A0A3Q2HMJ3 (Isoform of A0A3Q2I744, Ig-like domain-containing protein), Equus caballus

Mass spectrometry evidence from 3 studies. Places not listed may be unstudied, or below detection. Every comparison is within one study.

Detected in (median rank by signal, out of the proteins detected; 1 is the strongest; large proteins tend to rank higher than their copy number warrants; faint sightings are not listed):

* peritoneal fluid  no. 16 of 100 (1 study)
* dental pulp  no. 58 of 880 (1 study)
* left atrium  no. 170 of 3100 (1 study)
* right atrium  no. 200 of 3000 (1 study)
* left ventricle  no. 290 of 2700 (1 study)